Title: Protein content of untreated human SK-ES-1 Ewing sarcoma cells carrying an inducible EWSR1-FLI1 shRNA (1 to 374 of 5244)

SK-ES-1 is a Ewing sarcoma cell line driven by the EWSR1-FLI1 fusion, an aberrant transcription factor that turns GGAA microsatellite repeats into strong enhancers. These cells carry a doxycycline-inducible shRNA against the fusion but were grown without doxycycline, so the fusion is still expressed. Whole-cell lysates were measured by label-free data-independent acquisition.

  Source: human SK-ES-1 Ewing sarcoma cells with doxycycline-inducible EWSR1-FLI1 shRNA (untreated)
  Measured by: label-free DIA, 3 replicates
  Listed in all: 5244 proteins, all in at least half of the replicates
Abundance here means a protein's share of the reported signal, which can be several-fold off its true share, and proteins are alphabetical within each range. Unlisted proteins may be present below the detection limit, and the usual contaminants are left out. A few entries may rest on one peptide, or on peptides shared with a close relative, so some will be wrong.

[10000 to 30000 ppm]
  EEF2
  ENO1
  FLNA
  GAPDH
  HSPA8

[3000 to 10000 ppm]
  ALDOA
  ATP5F1A
  ATP5F1B
  CAPN1
  CCT3
  CLTC
  DHX9
  DYNC1H1
  EEF1G
  FASN
  H4C1
  HNRNPA2B1
  HNRNPK
  HNRNPU
  HSP90AA1
  HSP90AB1
  HSP90B1
  HSPA5
  HSPD1
  LDHA
  LDHB
  MDH2
  NCL
  NPM1
  PGK1
  PKM
  PPIA
  PRKDC
  RAN
  TKT
  TRAP1
  TUBB
  UBA1
  VCP
  YBX1

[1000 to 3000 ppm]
  ABCF1
  ACTN4
  AHCY
  AHNAK
  ANXA5
  ANXA6
  AP2A1
  ATIC
  CAD
  CALR
  CAND1
  CANX
  CCT2
  CCT4
  CCT5
  CCT6A
  CCT7
  CCT8
  CD2BP2
  CES1
  CFL1
  CKB
  CS
  CSE1L
  DDX21
  DDX5
  DNAH8
  DPYSL2
  DPYSL5
  EEF1D
  EIF3A
  EIF3B
  EIF4A1
  EPB41L2
  EPRS1
  EXOC1
  FH
  FKBP4
  FSCN1
  GANAB
  GCN1
  GDI2
  GSTP1
  GTF2I
  H1-5
  HNRNPC
  HNRNPD
  HNRNPL
  HNRNPM
  HSPA4
  HSPA4L
  HSPA9
  HSPH1
  HUWE1
  IARS1
  IGF2BP1
  ILF2
  ILF3
  IPO5
  ITGA6
  KHSRP
  KPNB1
  LARS1
  LRPPRC
  LTA4H
  MATR3
  MSN
  MTHFD1
  MYH10
  MYH9
  NAP1L1
  NASP
  NONO
  P4HB
  PA2G4
  PARK7
  PARP1
  PCBP1
  PCBP2
  PCNA
  PDIA3
  PDIA4
  PEBP1
  PFN1
  PGD
  PHB1
  PHB2
  PHGDH
  PIK3AP1
  PLEC
  POTEI
  PPA1
  PRDX1
  PRDX6
  PRKCSH
  PRPF8
  PTBP1
  QARS1
  RACK1
  RCC2
  RNF213
  RPL12
  RPL13
  RPL18
  RPL22
  RPL23
  RPL3
  RPL4
  RPL5
  RPL6
  RPL7
  RPL7A
  RPL8
  RPL9
  RPS13
  RPS14
  RPS17
  RPS18
  RPS19
  RPS2
  RPS3
  RPS3A
  RPS4X
  RPS5
  RPS6
  RPS7
  RPS8
  RPSA
  SEPTIN10
  SERBP1
  SFPQ
  SHMT2
  SMC3
  SND1
  SNRNP200
  SRP68
  SSB
  STIP1
  SUPT16H
  TCP1
  TLN1
  TPI1
  TRIM28
  TUFM
  UBE2L3
  UCHL1
  VDAC1
  VDAC2
  VIM
  XPO1
  XRCC5
  XRCC6
  YWHAE
  YWHAZ

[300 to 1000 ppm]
  ABCE1
  ACIN1
  ACLY
  ACO2
  ACOT7
  ALYREF
  ANP32E
  APEX1
  ARHGDIA
  ATP2A2
  C1QBP
  CACYBP
  CAP1
  CAPZA1
  CAPZB
  CCAR2
  CERT1
  CHRD
  CLIC1
  CLIC4
  COPA
  CSDE1
  CTPS1
  CTSD
  DARS1
  DBN1
  DDB1
  DDOST
  DDX1
  DDX17
  DHX15
  DOCK5
  EEF1A1
  EEF1B2
  EFTUD2
  EIF3D
  EIF4A3
  EIF4G1
  EIF4G2
  EIF5A
  ENO2
  EPB41
  ERP29
  EXOSC3
  FUBP1
  G3BP1
  G6PD
  GARS1
  GART
  GDI1
  GFM1
  GLO1
  GMPS
  GPI
  HADHA
  HCK
  HDLBP
  HMGB3
  HNRNPA0
  HNRNPA1
  HNRNPA3
  HNRNPF
  HNRNPH1
  HNRNPR
  HNRNPUL2
  HSP90AB2P
  HSP90AB4P
  HSPB1
  IMMT
  IQGAP1
  KPNA2
  LMNA
  LMNB1
  LRRC47
  LRRC59
  MAGEE1
  MAPRE1
  MARCKSL1
  MARS1
  MAT2A
  MCM2
  MCM3
  MCM4
  MCM5
  MCM6
  MCM7
  MDH1
  MED14
  METAP2
  NADSYN1
  NARS1
  NES
  NRDC
  NUDC
  PABPC1
  PAICS
  PDIA6
  PFAS
  PFKP
  PGAM1
  PPIB
  PPP2R1A
  PRDX2
  PRDX3
  PRPF19
  PSAT1
  PSMA1
  PSMC2
  PSMC3
  PSMC6
  PSMD2
  PTGES3
  PUF60
  RANBP1
  RARS1
  RBBP4
  RNH1
  RPL10
  RPL10A
  RPL11
  RPL13A
  RPL14
  RPL15
  RPL17
  RPL18A
  RPL23A
  RPL27
  RPL27A
  RPL30
  RPL31
  RPN1
  RPN2
  RPS11
  RPS15
  RPS15A
  RPS16
  RPS23
  RPS25
  RPS9
  RRBP1
  RTN4
  RUVBL1
  SCRIB
  SCYL2
  SEPTIN9
  SERPINH1
  SET
  SF3B1
  SF3B3
  SGF29
  SLC12A2
  SLC25A3
  SNRPD2
  SNRPD3
  SORD
  SPTA1
  SPTAN1
  SPTBN1
  SRM
  SRRT
  SRSF1
  SSRP1
  STRAP
  SYNCRIP
  TBL3
  TNPO1
  TPR
  TUBA1C
  TUBB2A
  TUBB3
  U2AF2
  UBR4
  USP5
  UTP3
  VARS1
  VCL
  YARS1
  YWHAB
  YWHAG
  YWHAQ

Glycolytic enzymes (GAPDH, ENO1, PKM, LDHA, LDHB, ALDOA), chaperones (HSPA8, HSP90AB1, HSPD1) and translation factors such as EEF2 lead the list, as expected for a fast-growing cultured line. Fatty acid synthase and the DNA repair kinase PRKDC also rank high.